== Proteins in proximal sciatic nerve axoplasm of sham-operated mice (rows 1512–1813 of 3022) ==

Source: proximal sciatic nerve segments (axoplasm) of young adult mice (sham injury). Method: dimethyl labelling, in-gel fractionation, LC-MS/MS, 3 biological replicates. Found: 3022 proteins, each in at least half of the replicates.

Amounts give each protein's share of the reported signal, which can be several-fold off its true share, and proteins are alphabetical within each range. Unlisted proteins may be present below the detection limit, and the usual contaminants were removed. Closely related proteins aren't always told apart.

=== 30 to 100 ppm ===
- Actn3 – Alpha-actinin-3 [O88990]
- Ahcyl1 – S-adenosylhomocysteine hydrolase-like protein 1 [Q80SW1]
- Alyref – THO complex subunit 4 [O08583]
- Arf4 – ADP-ribosylation factor 4 [P61750]
- Arl8b – ADP-ribosylation factor-like protein 8B [Q9CQW2]
- Brcc3 – Lys-63-specific deubiquitinase BRCC36 [P46737]
- Btf3 – Transcription factor BTF3 [Q64152]
- Camk2g – Calcium/calmodulin-dependent protein kinase type II subunit gamma [Q923T9]
- Cdkn1b – Cyclin-dependent kinase inhibitor 1B [P46414]
- Celf2 – CUGBP Elav-like family member 2 [Q9Z0H4]
- Cfp – Properdin [P11680]
- Col6a1 – Collagen alpha-1(VI) chain [Q04857]
- Copg2 – Coatomer subunit gamma-2 [Q9QXK3]
- Cuta – Protein CutA [Q9CQ89]
- Dctn6 – Dynactin subunit 6 [Q9WUB4]
- Diaph1 – Protein diaphanous homolog 1 [O08808]
- Dusp15 – Dual specificity protein phosphatase 15 [Q8R4V2]
- Eif2b2 – Translation initiation factor eIF2B subunit beta [Q99LD9]
- Eif6 – Eukaryotic translation initiation factor 6 [O55135]
- ENSMUSP00000019516
- ENSMUSP00000027502
- ENSMUSP00000051248
- ENSMUSP00000106982
- ENSMUSP00000108131
- ENSMUSP00000108449
- ENSMUSP00000113107
- ENSMUSP00000113171
- ENSMUSP00000130383
- ENSMUSP00000133144
- Ephb2 – Ephrin type-B receptor 2 [P54763]
- Ephx1 – Epoxide hydrolase 1 [Q9D379]
- Epn1 – Epsin-1 [Q80VP1]
- Ewsr1 – RNA-binding protein EWS [Q61545]
- FAM120A – Constitutive coactivator of PPAR-gamma-like protein 1 [Q6A0A9]
- Farsa – Phenylalanine--tRNA ligase alpha subunit [Q8C0C7]
- Gfap – Glial fibrillary acidic protein [P03995]
- Glrx – Glutaredoxin-1 [Q9QUH0]
- Gmpr – GMP reductase 1 [Q9DCZ1]
- Gnl1 – Guanine nucleotide-binding protein-like 1 [P36916]
- Gphn – Gephyrin [Q8BUV3]
- Guk1 – Guanylate kinase [Q64520]
- H2-D1 – H-2 class I histocompatibility antigen, D-B alpha chain [P01899]
- Hao2 – 2-Hydroxyacid oxidase 2 [Q9NYQ2]
- Hebp2 – Heme-binding protein 2 [Q9WU63]
- Igbp1 – Immunoglobulin-binding protein 1 [Q61249]
- Itih4 – Inter alpha-trypsin inhibitor, heavy chain 4 [A6X935]
- Kiaa0513 – Uncharacterized protein KIAA0513 [Q8R0A7]
- Lin7c – Protein lin-7 homolog C [O88952]
- Map2k2 – Dual specificity mitogen-activated protein kinase kinase 2 [Q63932]
- Mapk8ip3 – C-Jun-amino-terminal kinase-interacting protein 3 [Q9ESN9]
- Mfap5 – Microfibrillar-associated protein 5 [Q9QZJ6]
- Myh8 – Myosin-8 [P13542]
- Myo1c – Unconventional myosin-Ic [Q9WTI7]
- Naa20 – N-alpha-acetyltransferase 20 [P61600]
- Ncald – Neurocalcin-delta [Q91X97]
- Nck1 – SH2/SH3 adapter protein Nck1 [Q99M51]
- Nit1 – Deaminated glutathione amidase [Q8VDK1]
- Nudt2 – Bis(5'-nucleosyl)-tetraphosphatase [asymmetrical] [P56380]
- Otud6b – Deubiquitinase OTUD6B [Q8K2H2]
- Pacsin3 – Protein kinase C and casein kinase II substrate protein 3 [Q99JB8]
- Parp3 – Protein mono-ADP-ribosyltransferase PARP3 [Q3ULW8]
- Pin4 – Peptidyl-prolyl cis-trans isomerase NIMA-interacting 4 [Q9CWW6]
- Pip5k1c – Phosphatidylinositol 4-phosphate 5-kinase type-1 gamma [O70161]
- Plaat3 – Phospholipase A and acyltransferase 3 [Q8R3U1]
- Ppic – Peptidyl-prolyl cis-trans isomerase C [P30412]
- Ppp2cb – Serine/threonine-protein phosphatase 2A catalytic subunit beta isoform [P62715]
- Psmb10 – Proteasome subunit beta type-10 [O35955]
- Pten – Phosphatidylinositol 3,4,5-trisphosphate 3-phosphatase and dual-specificity protein phosphatase PTEN [O08586]
- Pts – 6-pyruvoyl tetrahydrobiopterin synthase [Q9R1Z7]
- Rab5c – Ras-related protein Rab-5C [P35278]
- Rpl19 – Large ribosomal subunit protein eL19 [P84099]
- Rps6 – Small ribosomal subunit protein eS6 [P62754]
- Sephs1 – Selenide, water dikinase 1 [Q8BH69]
- Slc25a31 – ADP/ATP translocase 4 [Q3V132]
- Smco3 – Single-pass membrane and coiled-coil domain-containing protein 3 [Q8BQM7]
- Snrpa1 – U2 small nuclear ribonucleoprotein A' [P57784]
- Snu13 – NHP2-like protein 1 [Q9D0T1]
- Snx9 – Sorting nexin-9 [Q91VH2]
- Stambp – STAM-binding protein [Q9CQ26]
- Stard10 – START domain-containing protein 10 [Q9JMD3]
- Steap4 – Metalloreductase STEAP4 [Q923B6]
- Stk10 – Serine/threonine-protein kinase 10 [O55098]
- Thumpd1 – THUMP domain-containing protein 1 [Q99J36]
- Tigar – Fructose-2,6-bisphosphatase TIGAR [Q8BZA9]
- Tpr – Nucleoprotein TPR [F6ZDS4]
- Trim3 – Tripartite motif-containing protein 3 [Q9R1R2]
- Uba7 – Ubiquitin-like modifier-activating enzyme 7 [Q9DBK7]
- Ube2v1 – Ubiquitin-conjugating enzyme E2 variant 1 [Q9CZY3]
- Ubl4a – Ubiquitin-like protein 4A [P21126]
- Vdac2 – Non-selective voltage-gated ion channel VDAC2 [Q60930]

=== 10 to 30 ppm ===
- Abca6 – ATP-binding cassette sub-family A member 6 [Q8K441]
- Ablim2 – Actin-binding LIM protein 2 [Q8BL65]
- Acaa1a/Acaa1b – 3-ketoacyl-CoA thiolase A, peroxisomal [Q921H8]
- Adam10 – Disintegrin and metalloproteinase domain-containing protein 10 [O35598]
- Add3 – Gamma-adducin [Q9QYB5]
- Adipoq – Adiponectin [Q60994]
- Ahcyl2 – Putative adenosylhomocysteinase 3 [Q68FL4]
- Aimp2 – Aminoacyl tRNA synthase complex-interacting multifunctional protein 2 [Q8R010]
- Akap13 – A-kinase anchor protein 13 [E9Q394]
- Amdhd2 – N-acetylglucosamine-6-phosphate deacetylase [Q8JZV7]
- Ap1s1 – AP-1 complex subunit sigma-1A [P61967]
- Ap3s1 – AP-3 complex subunit sigma-1 [Q9DCR2]
- Apoa4 – Apolipoprotein A-IV [P06728]
- Apoe – Apolipoprotein E [P08226]
- Arf6 – ADP-ribosylation factor 6 [P62331]
- Arfgap2 – ADP-ribosylation factor GTPase-activating protein 2 [Q99K28]
- Arhgap5 – Rho GTPase-activating protein 5 [P97393]
- Arhgef16 – Rho guanine nucleotide exchange factor 16 [Q3U5C8]
- Armh3 – Armadillo-like helical domain-containing protein 3 [Q6PD19]
- As3mt – Arsenite methyltransferase [Q91WU5]
- Asah1 – Acid ceramidase [Q9WV54]
- Atp1b1 – Sodium/potassium-transporting ATPase subunit beta-1 [P14094]
- Atp6v1f – V-type proton ATPase subunit F [Q9D1K2]
- Babam1 – BRISC and BRCA1-A complex member 1 [Q3UI43]
- Bola2 – BolA-like protein 2 [Q8BGS2]
- Btf3l4 – Transcription factor BTF3 homolog 4 [Q9CQH7]
- Camk1d – Calcium/calmodulin-dependent protein kinase type 1D [Q8BW96]
- Camkk1 – Calcium/calmodulin-dependent protein kinase kinase 1 [Q8VBY2]
- Cbx1 – Chromobox protein homolog 1 [P83917]
- Ccdc25 – Coiled-coil domain-containing protein 25 [Q78PG9]
- Cdc37l1 – Hsp90 co-chaperone Cdc37-like 1 [Q9CZP7]
- Cdc42ep4 – Cdc42 effector protein 4 [Q9JM96]
- Cdh2 – Cadherin-2 [P15116]
- Cdk6 – Cyclin-dependent kinase 6 [Q64261]
- Cmtm5 – CKLF-like MARVEL transmembrane domain-containing protein 5 [Q9D6G9]
- Csnk2a2 – Casein kinase II subunit alpha' [O54833]
- Ctbp2 – C-terminal-binding protein 2 [P56546]
- Ctsb – Cathepsin B [P10605]
- Ctsd – Cathepsin D [P18242]
- Cul4b – Cullin-4B [A2A432]
- Dclk2 – Serine/threonine-protein kinase DCLK2 [Q6PGN3]
- Dctn5 – Dynactin subunit 5 [Q9QZB9]
- Dcxr – L-xylulose reductase [Q91X52]
- Ddt – D-dopachrome decarboxylase [O35215]
- Deptor – DEP domain-containing mTOR-interacting protein [Q570Y9]
- Dffa – DNA fragmentation factor subunit alpha [O54786]
- Dnajc6 – Auxilin [Q80TZ3]
- Dpp4 – Dipeptidyl peptidase 4 [P28843]
- Dsp – Desmoplakin [E9Q557]
- Eftud2 – 116 kDa U5 small nuclear ribonucleoprotein component [O08810]
- Eif3d – Eukaryotic translation initiation factor 3 subunit D [O70194]
- Elp1 – Elongator complex protein 1 [Q7TT37]
- ENSMUSP00000023538
- ENSMUSP00000023590
- ENSMUSP00000023873
- ENSMUSP00000024123
- ENSMUSP00000026607
- ENSMUSP00000027127
- ENSMUSP00000036093
- ENSMUSP00000042285
- ENSMUSP00000053553
- ENSMUSP00000055535
- ENSMUSP00000060930
- ENSMUSP00000077553
- ENSMUSP00000095285
- ENSMUSP00000095992
- ENSMUSP00000098591
- ENSMUSP00000098648
- ENSMUSP00000100127
- ENSMUSP00000101185
- ENSMUSP00000103508
- ENSMUSP00000104883
- ENSMUSP00000107620
- ENSMUSP00000111023
- ENSMUSP00000124551
- ENSMUSP00000125309
- ENSMUSP00000135700
- ENSMUSP00000141608
- Epdr1 – Mammalian ependymin-related protein 1 [Q99M71]
- Epn2 – Epsin-2 [Q8CHU3]
- Eri3 – ERI1 exoribonuclease 3 [Q8C460]
- Erp29 – Endoplasmic reticulum resident protein 29 [P57759]
- Esyt1 – Extended synaptotagmin-1 [Q3U7R1]
- Etfa – Electron transfer flavoprotein subunit alpha, mitochondrial [Q99LC5]
- Fabp7 – Fatty acid-binding protein, brain [P51880]
- Fam114a1 – Protein Noxp20 [Q9D281]
- Fam234a – Protein FAM234A [Q8C0Z1]
- Fau – Ubiquitin-like FUBI-ribosomal protein eS30 fusion protein [P62862]
- Fbxo6 – F-box only protein 6 [Q9QZN4]
- Fgf12 – Fibroblast growth factor 12 [P61329]
- Fkbp1b – Peptidyl-prolyl cis-trans isomerase FKBP1B [Q9Z2I2]
- Flii – Protein flightless-1 homolog [Q9JJ28]
- Fuom – Fucose mutarotase [Q8R2K1]
- Gale – UDP-glucose 4-epimerase [Q8R059]
- Gamt – Guanidinoacetate N-methyltransferase [O35969]
- Glipr2 – Golgi-associated plant pathogenesis-related protein 1 [Q9CYL5]
- Gmds – GDP-mannose 4,6 dehydratase [Q8K0C9]
- Gna14 – Guanine nucleotide-binding protein subunit alpha-14 [P30677]
- Gnai1 – Guanine nucleotide-binding protein G(i) subunit alpha-1 [B2RSH2]
- Gnai3 – Guanine nucleotide-binding protein G(i) subunit alpha-3 [Q9DC51]
- Gnb5 – Guanine nucleotide-binding protein subunit beta-5 [P62881]
- Gnpda2 – Glucosamine-6-phosphate deaminase 2 [Q9CRC9]
- Gpc4 – Glypican-4 [P51655]
- Gpm6b – Neuronal membrane glycoprotein M6-b [P35803]
- Gpt – Alanine aminotransferase 1 [Q8QZR5]
- H3c1/H3c2 – Histone H3.1 [P68433]
- Hid1 – Protein HID1 [Q8R1F6]
- Hikeshi – Protein Hikeshi [Q9DD02]
- Hmgn5 – High mobility group nucleosome-binding domain-containing protein 5 [Q9JL35]
- Hs1bp3 – HCLS1-binding protein 3 [Q3TC93]
- Ifit3 – Interferon-induced protein with tetratricopeptide repeats 3 [Q64345]
- Igfbp6 – Insulin-like growth factor-binding protein 6 [P47880]
- Itgb6 – Integrin beta-6 [Q9Z0T9]
- Jup – Junction plakoglobin [Q02257]
- Kif5c – Kinesin heavy chain isoform 5C [P28738]
- Kpna6 – Importin subunit alpha-7 [O35345]
- Ldb3 – LIM domain-binding protein 3 [Q9JKS4]
- Lmcd1 – LIM and cysteine-rich domains protein 1 [Q8VEE1]
- Lsm8 – U6 snRNA-associated Sm-like protein LSm8 [Q6ZWM4]
- Magi1 – Membrane-associated guanylate kinase, WW and PDZ domain-containing protein 1 [Q6RHR9]
- Magi2 – Membrane-associated guanylate kinase, WW and PDZ domain-containing protein 2 [Q9WVQ1]
- Mb – Myoglobin [P04247]
- Mindy2 – Ubiquitin carboxyl-terminal hydrolase MINDY-2 [Q6PDI6]
- Mms19 – MMS19 nucleotide excision repair protein homolog [Q9D071]
- Mob2 – MOB kinase activator 2 [Q8VI63]
- Mras – Ras-related protein M-Ras [O08989]
- Mtmr9 – Myotubularin-related protein 9 [Q9Z2D0]
- Mybph – Myosin-binding protein H [P70402]
- Myef2 – Myelin expression factor 2 [Q8C854]
- Nde1 – Nuclear distribution protein nudE homolog 1 [Q9CZA6]
- Ndrg3 – Protein NDRG3 [Q9QYF9]
- Nfkb1 – Nuclear factor NF-kappa-B p105 subunit [P25799]
- Ngly1 – Peptide-N(4)-(N-acetyl-beta-glucosaminyl)asparagine amidase [Q9JI78]
- Npl – N-acetylneuraminate lyase [Q9DCJ9]
- Nucks1 – Nuclear ubiquitous casein and cyclin-dependent kinase substrate 1 [Q80XU3]
- Nudcd2 – NudC domain-containing protein 2 [Q9CQ48]
- Osbpl1a – Oxysterol-binding protein-related protein 1 [Q91XL9]
- Padi2 – Protein-arginine deiminase type-2 [Q08642]
- Pank4 – 4'-phosphopantetheine phosphatase [Q80YV4]
- Pcbd1 – Pterin-4-alpha-carbinolamine dehydratase [P61458]
- Pcolce – Procollagen C-endopeptidase enhancer 1 [Q61398]
- Pcp4l1 – Purkinje cell protein 4-like protein 1 [Q6W8Q3]
- Pde1c – Dual specificity calcium/calmodulin-dependent 3',5'-cyclic nucleotide phosphodiesterase 1C [Q64338]
- Pdhb – Pyruvate dehydrogenase E1 component subunit beta, mitochondrial [Q9D051]
- Pfas – Phosphoribosylformylglycinamidine synthase [Q5SUR0]
- Pfdn6 – Prefoldin subunit 6 [Q03958]
- Phlda3 – Pleckstrin homology-like domain family A member 3 [Q9WV95]
- Pip4k2b – Phosphatidylinositol 5-phosphate 4-kinase type-2 beta [Q80XI4]
- Pitpnc1 – Cytoplasmic phosphatidylinositol transfer protein 1 [Q8K4R4]
- Plekhd1 – Pleckstrin homology domain-containing family D member 1 [B2RPU2]
- Pllp – Plasmolipin [Q9DCU2]
- Plp2 – Proteolipid protein 2 [Q9R1Q7]
- Plxnb3 – Plexin-B3 [Q9QY40]
- Ppa2 – Inorganic pyrophosphatase 2, mitochondrial [Q91VM9]
- Ppm1b – Protein phosphatase 1B [P36993]
- Ppp1cc – Serine/threonine-protein phosphatase PP1-gamma catalytic subunit [P63087]
- Ppp1r2 – Protein phosphatase inhibitor 2 [Q9DCL8]
- Prkaa1 – 5'-AMP-activated protein kinase catalytic subunit alpha-1 [Q5EG47]
- Prkdc – DNA-dependent protein kinase catalytic subunit [P97313]
- Psap – Prosaposin [Q61207]
- Pygl – Glycogen phosphorylase, liver form [Q9ET01]
- Rab1b – Ras-related protein Rab-1B [Q9D1G1]
- Rab6a – Ras-related protein Rab-6A [P35279]
- Rabggtb – Geranylgeranyl transferase type-2 subunit beta [P53612]
- Rad21 – Double-strand-break repair protein rad21 homolog [Q61550]
- Ralb – Ras-related protein Ral-B [Q9JIW9]
- Rela – Transcription factor p65 [Q04207]
- Rpl35a – Large ribosomal subunit protein eL33 [O55142]
- Rpl4 – Large ribosomal subunit protein uL4 [Q9D8E6]
- Rpl7 – Large ribosomal subunit protein uL30 [P14148]
- Rpl8 – Large ribosomal subunit protein uL2 [P62918]
- Rps21 – Small ribosomal subunit protein eS21 [Q9CQR2]
- Rps23 – Small ribosomal subunit protein uS12 [P62267]
- Rps24 – Small ribosomal subunit protein eS24 [P62849]
- Rps25 – Small ribosomal subunit protein eS25 [P62852]
- Rps26 – Small ribosomal subunit protein eS26 [P62855]
- Rps9 – Small ribosomal subunit protein uS4 [Q6ZWN5]
- Scrn2 – Secernin-2 [Q8VCA8]
- Sdcbp – Syntenin-1 [O08992]
- Sf1 – Splicing factor 1 [Q64213]
- Sf3a1 – Splicing factor 3A subunit 1 [Q8K4Z5]
- Sgcd – Delta-sarcoglycan [P82347]
- Sgtb – Small glutamine-rich tetratricopeptide repeat-containing protein beta [Q8VD33]
- Slc25a4 – ADP/ATP translocase 1 [P48962]
- Slc3a2 – Amino acid transporter heavy chain SLC3A2 [P10852]
- Smarcc2 – SWI/SNF complex subunit SMARCC2 [Q6PDG5]
- Sowahc – Ankyrin repeat domain-containing protein SOWAHC [Q8C0J6]
- Srgap2 – SLIT-ROBO Rho GTPase-activating protein 2 [Q91Z67]
- Srsf6 – Serine/arginine-rich splicing factor 6 [Q3TWW8]
- Stard13 – StAR-related lipid transfer protein 13 [Q923Q2]
- Stat5b/Stat5a – Signal transducer and activator of transcription 5B [P42232]
- Stub1 – E3 ubiquitin-protein ligase CHIP [Q9WUD1]
- Sumo2 – Small ubiquitin-related modifier 2 [P61957]
- Tbc1d17 – TBC1 domain family member 17 [Q8BYH7]
- Tcerg1 – Transcription elongation regulator 1 [Q8CGF7]
- Thyn1 – Thymocyte nuclear protein 1 [Q91YJ3]
- Tnks1bp1 – 182 kDa tankyrase-1-binding protein [P58871]
- Tnni2 – Troponin I, fast skeletal muscle [P13412]
- Tprg1l – Tumor protein p63-regulated gene 1-like protein [Q9DBS2]
- Trim16 – Tripartite motif-containing protein 16 [Q99PP9]
- Tsc22d1 – TSC22 domain family protein 1 [P62500]
- Txndc9 – Thioredoxin domain-containing protein 9 [Q9CQ79]
- Ube2h – Ubiquitin-conjugating enzyme E2 H [P62257]
- Ube3a – Ubiquitin-protein ligase E3A [O08759]
- Upf1 – Regulator of nonsense transcripts 1 [Q9EPU0]
- Uros – Uroporphyrinogen-III synthase [P51163]
- Vasp – Vasodilator-stimulated phosphoprotein [P70460]
- Vps53 – Vacuolar protein sorting-associated protein 53 homolog [Q8CCB4]
- Wdfy1 – WD repeat and FYVE domain-containing protein 1 [E9Q4P1]
- Wdr77 – Methylosome protein WDR77 [Q99J09]
- Wnk1 – Serine/threonine-protein kinase WNK1 [P83741]
- Wwc2 – Protein WWC2 [Q6NXJ0]